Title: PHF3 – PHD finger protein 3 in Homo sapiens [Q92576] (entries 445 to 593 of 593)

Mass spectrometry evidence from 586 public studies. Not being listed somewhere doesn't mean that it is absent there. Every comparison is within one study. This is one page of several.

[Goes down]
- Semliki Forest virus infection vs mock, in human THP-1 cells: 2.7× (n=4)
- PMA-differentiated M0 macrophages vs undifferentiated THP-1 monocytes, in PMA-differentiated human THP-1 macrophages vs human THP-1 cells: 1.8× (n=3)
- H2O2 (60 min) vs untreated, in chromatin fraction of human U2OS cells: 1.6× (n=4)
- DON plus prostratin vs untreated, in human U937 promonocytic cells: 1.3× (n=3)
- aging vs control, in human WI-38 fibroblast cells: 2.1×

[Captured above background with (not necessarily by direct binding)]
- BRD9-TurboID vs mCherry-TurboID control, in streptavidin pull-downs of biotinylated proteins from human A549 cells expressing BRD9-TurboID vs streptavidin pull-downs of biotinylated proteins from human A549 cells expressing mCherry-TurboID: 6.1× (n=3)
- BirA*-TLK2 pull-down vs BirA* alone, in streptavidin pull-downs of biotinylated proteins from human AD-293 cells transiently expressing BirA* fusions, grown with biotin: 2× (n=9)
- 45S rRNA FISH+ labeling vs control, in streptavidin pull-downs of biotinylated proteins from fixed human cultured cells: 51× (n=3)
- SpCas9-Flag pull-down vs negative control pull-down, in anti-FLAG pull-downs from human DU145 cells: quantified only in SpCas9-Flag (n=3)
- TurboID-PARP7 pull-down vs parental cells without TurboID, in streptavidin pull-downs of biotinylated proteins from human HAP1 cells: quantified only in TurboID-PARP7 (n=3)
- CSA-mClover pull-down vs untagged parental cell pull-down, UV-irradiated cells, in GFP-Trap pull-downs from chromatin-enriched extracts of human HCT116 cells: 4.9× (n=2)
- full-length RNPS1-TurboID vs NLS-TurboID control, in streptavidin pull-downs of biotinylated proteins from human HEK293 Flp-In T-REx cells expressing FLAG-TurboID constructs: 2.4× (n=4)
- full-length RNPS1-UltraID vs NLS-UltraID control, in streptavidin pull-downs of biotinylated proteins from human HEK293 Flp-In T-REx cells expressing Myc-UltraID constructs: quantified only in RNPS1 full-length (n=4)
- EPOP wild-type pull-down vs GFP alone, in anti-FLAG pull-downs from human HEK293 cells stably expressing FLAG-HA-EPOP vs anti-FLAG pull-downs from human HEK293 cells stably expressing FLAG-HA-GFP: 3.6× (n=4)
- EPOP L40A pull-down vs GFP alone, in anti-FLAG pull-downs from human HEK293 cells stably expressing FLAG-HA-EPOP vs anti-FLAG pull-downs from human HEK293 cells stably expressing FLAG-HA-GFP: 5.1× (n=4)
- EPOP C-terminal mutant pull-down vs GFP alone, in anti-FLAG pull-downs from human HEK293 cells stably expressing FLAG-HA-EPOP vs anti-FLAG pull-downs from human HEK293 cells stably expressing FLAG-HA-GFP: 2.7× (n=4)
- EHMT2-BirA*Flag pull-down vs BirA*Flag alone, in streptavidin pull-downs from human HEK293 cells: 7× (n=3)
- BirA*Flag-tLT330 pull-down vs BirA*Flag alone, in streptavidin pull-downs from human HEK293 cells: 3× (n=3)
- tLT330-BirA*Flag pull-down vs BirA*Flag alone, in streptavidin pull-downs from human HEK293 cells: 6× (n=3)
- BmTyr with Cu labeling vs untransfected, in human HEK293T cells, nucleus proximity-labeling samples: quantified only in BmTyr Cu (n=3)
- APEX2-SEC12 vs APEX2 alone, in parental cells, in human 293T cells expressing APEX2 alone or APEX2-tagged ER exit site components: quantified only in PAR SEC12 (n=4)
- APEX2-SEC13 vs APEX2 alone, in parental cells, in human 293T cells expressing APEX2 alone or APEX2-tagged ER exit site components: quantified only in PAR SEC13 (n=4)
- APEX2-SEC23B vs APEX2 alone, in parental cells, in human 293T cells expressing APEX2 alone or APEX2-tagged ER exit site components: quantified only in PAR SEC23B (n=4)
- APEX2-SEC24A vs APEX2 alone, in parental cells, in human 293T cells expressing APEX2 alone or APEX2-tagged ER exit site components: quantified only in PAR SEC24A (n=4)
- APEX2-SEC31A vs APEX2 alone, in parental cells, in human 293T cells expressing APEX2 alone or APEX2-tagged ER exit site components: quantified only in PAR SEC31A (n=4)
- TurboID-FOXI1 pull-down vs TurboID alone, in streptavidin pull-downs from human 293T cells expressing TurboID: 3.6× (n=3)
- TurboID-FOXN4 pull-down vs TurboID alone, in streptavidin pull-downs from human 293T cells expressing TurboID: 6.7× (n=3)
- TRMT112-BirA* pull-down vs eGFP-BirA*, in BioID streptavidin pull-downs from human HEK293T cells: 2.8× (n=5)
- 3xFLAG-DIDO1 ΔN pull-down vs empty vector, in anti-FLAG pull-downs from human HEK293T cells transiently transfected with 3xFLAG constructs: 2.2× (n=3)
- 3xFLAG-DIDO3 pull-down vs empty vector, in anti-FLAG pull-downs from human HEK293T cells transiently transfected with 3xFLAG constructs: 2.2× (n=3)
- 3xFLAG-DIDO3 ΔN pull-down vs empty vector, in anti-FLAG pull-downs from human HEK293T cells transiently transfected with 3xFLAG constructs: 5.2× (n=3)
- 3xFLAG-DIDO3 ΔSPOC pull-down vs empty vector, in anti-FLAG pull-downs from human HEK293T cells transiently transfected with 3xFLAG constructs: 3.5× (n=3)
- NUDT5-3xFlag pull-down vs untagged control pull-down, in anti-FLAG pull-downs from human HEK293T cells: 2.7× (n=3, technical repeats)
- anti-DCAF1 pull-down vs IgG pull-down, VPR08 (150)-treated cells, in immunoprecipitates from human JJN3 myeloma cells: quantified only in DCAF1 VPR08 150 (n=3)
- anti-DCAF1 pull-down vs IgG pull-down, VPR08 (300)-treated cells, in immunoprecipitates from human JJN3 myeloma cells: 2.3× (n=3)
- SRSF7-GFP pull-down vs GFP alone, both with DMSO-free untreated cells, in anti-GFP pull-downs from human MDA-MB-231 cells expressing SRSF7-GFP vs anti-GFP pull-downs from human MDA-MB-231 cells expressing GFP: 2.6× (n=4)
- IRF9-TurboID vs TurboID-GFP, both with IFN-α2 for 20 min, in streptavidin pull-downs of biotinylated proteins from human MRC-5/hTERT lung fibroblasts expressing TurboID fusions: 11× (n=3)
- IRF9-TurboID vs TurboID-GFP, both with IFN-α2 for 120 min, in streptavidin pull-downs of biotinylated proteins from human MRC-5/hTERT lung fibroblasts expressing TurboID fusions: 9.9× (n=3)
- 1 µM XO44 probe vs no probe (DMSO only), in XO44 probe pull-downs from human MV4-11 cells: quantified only in Probe only (n=2)
- C/EBPα p42-BirA vs BirA alone, in neutravidin pull-downs of biotinylated proteins from human NB4 cells expressing BirA ligase: 3.1× (n=8)
- C/EBPα p30-BirA vs BirA alone, in neutravidin pull-downs of biotinylated proteins from human NB4 cells expressing BirA ligase: 2.6× (n=4)
- NS5 BioID vs negative control, in BioID proximity-labelled proteins from human T-REx HEK293 cells: 3.3× (n=4)
- TurboID-PML wild type vs TurboID alone, in streptavidin pull-downs from human U2OS cell lines stably expressing TurboID constructs: quantified only in PML WT (n=3)
- TurboID-PML 3MAS mutant vs TurboID alone, in streptavidin pull-downs from human U2OS cell lines stably expressing TurboID constructs: quantified only in PML 3MAS (n=3)
- TurboID-PML wild type vs TurboID alone, both with arsenic trioxide, in streptavidin pull-downs from human U2OS cell lines stably expressing TurboID constructs: quantified only in PML WT ATO (n=3)
- HA-RPB3 pull-down vs untagged control pull-down, in anti-HA pull-downs of the chromatin fraction from human U2OS SPT6-AID cells: 30× (n=3)
- myc-BirA*-TLE1 proximity labelling vs myc-BirA* alone, in streptavidin pull-downs from human U2OS cells expressing myc-BirA* constructs: 2.6× (n=2)
- TurboID-Δ133p53α pull-down vs TurboID alone, in streptavidin pull-downs from human U2OS Flp-In T-REx cells expressing TurboID fusions, induced with tetracycline for 24 h: 2.4× (n=3)
- TurboID-Δ133p53β pull-down vs TurboID alone, in streptavidin pull-downs from human U2OS Flp-In T-REx cells expressing TurboID fusions, induced with tetracycline for 24 h: 2× (n=3)

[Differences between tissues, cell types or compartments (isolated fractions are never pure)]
- nucleus vs cytosol, resting cells, in Homo sapiens CD4+ T cells: 12× higher (n=3)
- fibroblasts vs iPSCs, in Homo sapiens: 1.7× lower (n=3)
- foreskin fibroblasts vs HS980 embryonic stem cells, in Homo sapiens: 1.5× lower (n=3)
- nuclear vs cytoplasmic fraction, mock-infected, in Homo sapiens foreskin fibroblasts: quantified only in Nucleus mock (n=3)
- immortalized HCMEC/D3 cells vs primary HBMVEC, in Homo sapiens: 1.9× higher (n=3)
- nuclear fraction vs cytoplasmic fraction, in Homo sapiens HEK293F cells: 13× higher (n=4)
- microsomes vs cell lysate, in human HEK293T cells expressing cleavable epitope-tagged REEP5: 1.5× lower (n=3)
- microsomes vs cell lysate, in human HEK293T cells expressing cleavable epitope-tagged SEC61b: 1.8× lower (n=3)
- HepG2 cells vs PH5CH hepatocytes, in Homo sapiens: 2.6× higher (n=3)
- HLE cells vs PH5CH hepatocytes, in Homo sapiens: 1.6× higher (n=3)
- HT-29 cells vs iPSCs, in Homo sapiens: 1.5× lower (n=3)
- HUVECs vs iPSCs, in Homo sapiens: 6.7× lower (n=3)
- nucleus vs whole cell input, in human neural stem cells: 3.1× higher (n=4)
- nucleus vs cytosol, in human neural stem cells: 4.3× higher (n=4)
- PC3 vs 22RV1 cells, both vehicle controls in full medium, in Homo sapiens: 19× lower (n=2)

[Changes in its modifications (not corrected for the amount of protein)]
- K1706 acetylation (Q92576): HDAC3 knockout with catalytically inactive HDAC3 vs wild type, in human HAP1 cells: 1.9× higher (n=3)
- K566 acetylation (Q92576): HDAC3 knockout with catalytically inactive HDAC3 vs wild type, in human HAP1 cells: 1.5× higher (n=3)
- K889 acetylation (Q92576): HDAC3 knockout with catalytically inactive HDAC3 vs wild type, in human HAP1 cells: 1.4× higher (n=3)
- S1084 phosphorylation (Q92576): copanlisib (24 h) vs vehicle control (24 h), in human pancreatic ductal adenocarcinoma cells: 1.7× lower (n=3)
- S1084 phosphorylation (Q92576): copanlisib plus subasumstat (24 h) vs vehicle control (24 h), in human pancreatic ductal adenocarcinoma cells: 1.8× lower (n=3)
- S1133 phosphorylation (Q92576): orthochromatic stage vs polychromatophilic stage, in FACS-sorted erythroid cells from in vitro differentiation of human CD34+ hematopoietic stem and progenitor cells: 1.8× lower (n=4)
- S1133 phosphorylation (Q92576): MRTX1257 (24 h) vs DMSO, in human NCI-H358 lung cancer cells: 1.9× lower (n=4)
- S1133 phosphorylation (Q92576): activation for 15 min vs unstimulated, in human Jurkat T cells: 3.7× higher (n=3)
- S1133 phosphorylation (Q92576): activation for 6 h vs unstimulated, in human Jurkat T cells: 4.5× higher (n=3)
- S1133 phosphorylation (Q92576): activation for 18 h vs unstimulated, in human Jurkat T cells: 3.8× higher (n=3)
- S1133 phosphorylation (Q92576): DYRK1B-SFB overexpression (doxycycline, 36 h) vs DYRK1B control line, in human RPE1 epithelial cells: 1.7× lower (n=2)
- S1133 phosphorylation (Q92576): DYRK1A(WT)-SFB overexpression vs parental, in human RPE-1 retinal pigment epithelial cells: 1.9× lower (n=4)
- S1133 phosphorylation (Q92576): kinase-dead DYRK1A(K188R)-SFB vs wild-type DYRK1A-SFB overexpression, in human RPE-1 retinal pigment epithelial cells: 1.7× higher (n=4)
- S1133 phosphorylation (Q92576): differentiated adipocytes (solvent) vs preadipocytes, in differentiated human SGBS adipocytes at day 12 vs human SGBS preadipocytes: 5.6× lower (n=4)
- S1133 phosphorylation (Q92576): SCF (8 min) vs untreated, in human skin-derived mast cells cultured from skin: 2.6× higher (n=3)
- S1133 phosphorylation (Q92576): SCF (30 min) vs untreated, in human skin-derived mast cells cultured from skin: 4.4× higher (n=3)
- S1133 phosphorylation (Q92576): SCF (8 min) vs untreated, in human skin-derived mast cells cultured from foreskin tissue: 2.7× higher (n=3)
- S1133 phosphorylation (Q92576): SCF (30 min) vs untreated, in human skin-derived mast cells cultured from foreskin tissue: 4.4× higher (n=3)
- S1133 phosphorylation (Q92576): LB-100 (4 µM, 12 h) vs untreated, in human SW-480 colorectal adenocarcinoma cells: 1.6× lower (n=4)
- S1178 phosphorylation (Q92576): semaglutide (100 nM) vs buffer with 10 mM glucose, in human pancreatic islets from an organ donor: 15× lower (n=4)
- S1184 phosphorylation (Q92576): 30 min anti-IgM stimulation vs unstimulated, both with DMSO solvent, in human BL-2 Burkitt lymphoma cells: 1.5× higher (n=2)
- S1184 phosphorylation (Q92576): 10% serum (10 min) vs untreated, in human cardiac myocytes (HCM) in culture: 34× higher (n=4)
- S1184 phosphorylation (Q92576): 4 days vs 0 min of differentiation, in human pluripotent stem cells differentiating into cerebral organoids: 1.3× higher (n=4)
- S125 phosphorylation (Q92576): activation for 6 h vs unstimulated, in human Jurkat T cells: 3.7× higher (n=3)
- S125 phosphorylation (Q92576): MRTX1257 (24 h) vs DMSO, in human MIA PaCa-2 pancreatic cancer cells: 2× lower (n=4)
- S125 phosphorylation (Q92576): 8 days vs 0 min of differentiation, in human pluripotent stem cells differentiating into cerebral organoids: 1.3× lower (n=4)
- S125 phosphorylation (Q92576): LB-100 (4 µM, 12 h) vs untreated, in human SW-480 colorectal adenocarcinoma cells: 1.7× lower (n=4)
- S1614 phosphorylation (Q92576): cisplatin for 24 h vs untreated, V5 control cells, in human OVCAR5 ovarian cancer cells: 2.7× higher (n=4)
- S1614 phosphorylation (Q92576): cisplatin for 24 h vs untreated, V5-CT45 cells, in human OVCAR5 ovarian cancer cells: 3.7× higher (n=4)
- S1614 phosphorylation (Q92576): DYRK1B-SFB overexpression (doxycycline, 36 h) vs DYRK1B control line, in human RPE1 epithelial cells: 1.3× lower (n=2)
- S1614 phosphorylation (Q92576): DYRK1A(WT)-SFB overexpression vs parental, in human RPE-1 retinal pigment epithelial cells: 1.7× lower (n=4)
- S1614 phosphorylation (Q92576): kinase-dead DYRK1A(K188R)-SFB vs wild-type DYRK1A-SFB overexpression, in human RPE-1 retinal pigment epithelial cells: 1.5× higher (n=4)
- S1614 phosphorylation (Q92576): SCF (30 min) vs untreated, in human skin-derived mast cells cultured from skin: 1.9× lower (n=3)
- S1614 phosphorylation (Q92576): SCF (30 min) vs untreated, in human skin-derived mast cells cultured from foreskin tissue: 1.9× lower (n=3)
- S1630 phosphorylation (Q92576): 10% serum (10 min) vs untreated, in human cardiac myocytes (HCM) in culture: 4.6× lower (n=4)
- S1642 phosphorylation (Q92576): SARS-CoV-2 infection (24 h) vs mock, in human A549-ACE2 cells: 2× lower (n=3)
- S1642 phosphorylation (Q92576): brigatinib (2.5 µM, 24 h) vs untreated, in human OVCAR-8 ovarian cancer cells: 1.6× higher (n=3)
- S1642 phosphorylation (Q92576): USP7 inhibitor (2 h) vs untreated, in human retinal pigment epithelial cells: 1.5× lower (n=3)
- S1642 phosphorylation (Q92576): USP7 inhibitor (4 h) vs untreated, in human retinal pigment epithelial cells: 1.4× lower (n=2)
- S1722 phosphorylation (Q92576): MRTX1257 (24 h) vs DMSO, in human NCI-H358 lung cancer cells: 1.4× higher (n=4)
- S1722 phosphorylation (Q92576): 10 µM ALGERNON (72 h) vs untreated, in human U251 glioblastoma cells: 1.5× lower (n=4)
- S1758 phosphorylation (Q92576): 10% serum (10 min) vs untreated, in human cardiac myocytes (HCM) in culture: 2.1× higher (n=4)
- S1758 phosphorylation (Q92576): 10% serum (10 min) vs untreated, in human HaCaT cells: 41× higher (n=4)
- S1758 phosphorylation (Q92576): 10% serum (10 min) vs untreated, in human MIA PaCa-2 cells: 2.6× higher (n=4)
- S1758 phosphorylation (Q92576): 10% serum (10 min) vs untreated, in human ML-1 cells: 4× higher (n=4)
- S1796 phosphorylation (Q92576): vvDD-IL2 vaccinia virus infection vs mock, in human PANC-1 pancreatic carcinoma cells: 1.9× lower (n=4)
- S1898 phosphorylation (Q92576): 30 min anti-IgM stimulation vs unstimulated, both with DMSO solvent, in human BL-2 Burkitt lymphoma cells: 1.5× higher (n=2)
- S1898 phosphorylation (Q92576): 10% serum (10 min) vs untreated, in human cardiac myocytes (HCM) in culture: 4.2× higher (n=4)
- S1898 phosphorylation (Q92576): palbociclib-resistant vs palbociclib-sensitive, both LTED in oestrogen-deprived medium, in human MCF7 breast cancer cells: 7.4× higher (n=3)
- S1898 phosphorylation (Q92576): vvDD-IL2 vaccinia virus infection vs mock, in human PANC-1 pancreatic carcinoma cells: 1.7× higher (n=4)
- S1898 phosphorylation (Q92576): differentiated adipocytes (solvent) vs preadipocytes, in differentiated human SGBS adipocytes at day 12 vs human SGBS preadipocytes: quantified only in solvent (n=4)
- S1898 phosphorylation (Q92576): 8 days vs 0 min of differentiation, in human pluripotent stem cells differentiating into cerebral organoids: 1.3× lower (n=4)
- S1925 phosphorylation (Q92576): 10% serum (10 min) vs untreated, in human cardiac myocytes (HCM) in culture: 9.9× higher (n=4)
- S1925 phosphorylation (Q92576): 10% serum (10 min) vs untreated, in human DLD-1 cells: 3.3× higher (n=4)
- S1925 phosphorylation (Q92576): Salmonella infection (30 min) vs uninfected, in human HCT116 cells: 2.4× higher (n=3)
- S1925 phosphorylation (Q92576): Salmonella infection (2 h) vs uninfected, in human HCT116 cells: 2× higher (n=3)
- S1925 phosphorylation (Q92576): additional 10% serum (10 min) vs untreated, in human SU-DHL-4 cells: 2.1× higher (n=4)
- S1952 phosphorylation (Q92576): activation for 18 h vs unstimulated, in human Jurkat T cells: 2.5× lower (n=3)
- S1975 phosphorylation (Q92576): 30 min anti-IgM stimulation vs unstimulated, both with DMSO solvent, in human BL-2 Burkitt lymphoma cells: 1.9× lower (n=2)
- S1975 phosphorylation (Q92576): vvDD-IL2 vaccinia virus infection vs mock, in human PANC-1 pancreatic carcinoma cells: 2× lower (n=4)
- S1975 phosphorylation (Q92576): 8 days vs 0 min of differentiation, in human pluripotent stem cells differentiating into cerebral organoids: 1.6× lower (n=4)
- S204 phosphorylation (Q92576): 10% serum (10 min) vs untreated, in human cardiac myocytes (HCM) in culture: 9.6× higher (n=4)
- S283 phosphorylation (Q92576): MRTX1257 (24 h) vs DMSO, in human NCI-H358 lung cancer cells: 1.3× higher (n=4)
- S283 phosphorylation (Q92576): cardiac progenitor cell EVs (30 min) vs PBS, in human HMEC-1 microvascular endothelial cells: 1.6× higher (n=3)
- S283 phosphorylation (Q92576): brigatinib (2.5 µM, 24 h) vs untreated, in human OVCAR-8 ovarian cancer cells: 1.4× higher (n=3)
- S283 phosphorylation (Q92576): copanlisib (24 h) vs vehicle control (24 h), in human pancreatic ductal adenocarcinoma cells: 1.7× higher (n=3)
- S283 phosphorylation (Q92576): copanlisib plus subasumstat (24 h) vs vehicle control (24 h), in human pancreatic ductal adenocarcinoma cells: 1.5× higher (n=3)
- S283 phosphorylation (Q92576): USP7 inhibitor (2 h) vs untreated, in human retinal pigment epithelial cells: 1.8× lower (n=3)
- S283 phosphorylation (Q92576): USP7 inhibitor (4 h) vs untreated, in human retinal pigment epithelial cells: 1.8× lower (n=2)
- S283 phosphorylation (Q92576): 4 days vs 0 min of differentiation, in human pluripotent stem cells differentiating into cerebral organoids: 1.5× higher (n=4)
- S283 phosphorylation (Q92576): 8 days vs 0 min of differentiation, in human pluripotent stem cells differentiating into cerebral organoids: 1.3× higher (n=4)
- S473 phosphorylation (Q92576): 10% serum (10 min) vs untreated, in human ML-1 cells: 11× higher (n=4)
- S680 phosphorylation (Q92576): rapamycin (1 h) vs untreated in DMEM, in human A549 cells: 4.2× lower (n=6)
- S680 phosphorylation (Q92576): 30 min anti-IgM stimulation vs unstimulated, both with DMSO solvent, in human BL-2 Burkitt lymphoma cells: 1.5× higher (n=2)
- S680 phosphorylation (Q92576): Salmonella infection (30 min) vs uninfected, in human HCT116 cells: 1.5× higher (n=3)
- S680 phosphorylation (Q92576): vvDD-IL2 vaccinia virus infection vs mock, in human PANC-1 pancreatic carcinoma cells: 1.5× higher (n=4)
- S680 phosphorylation (Q92576): USP7 inhibitor (2 h) vs untreated, in human retinal pigment epithelial cells: 1.4× higher (n=3)
- S680 phosphorylation (Q92576): USP7 inhibitor (4 h) vs untreated, in human retinal pigment epithelial cells: 1.5× higher (n=2)
- S680 phosphorylation (Q92576): okadaic acid vs untreated, in human retinal pigment epithelial cells: 2.2× higher (n=3)
- S680 phosphorylation (Q92576): SCF (30 min) vs untreated, in human skin-derived mast cells cultured from skin: quantified only in SCF 30 min (n=3)
- S680 phosphorylation (Q92576): SCF (8 min) vs untreated, in human skin-derived mast cells cultured from skin: quantified only in SCF 8 min (n=3)
- S680 phosphorylation (Q92576): SCF (30 min) vs untreated, in human skin-derived mast cells cultured from foreskin tissue: quantified only in SCF 30 min (n=3)
- S680 phosphorylation (Q92576): additional 10% serum (10 min) vs untreated, in human SU-DHL-4 cells: 43× higher (n=4)
- S682 phosphorylation (Q92576): trametinib (1 µM, 2 h) vs DMSO, in human WM239a melanoma cells stably expressing BRAF V600E: 3.1× lower (n=4)
- T1034 phosphorylation (Q92576): 10% serum (10 min) vs untreated, in human ML-1 cells: 12× lower (n=4)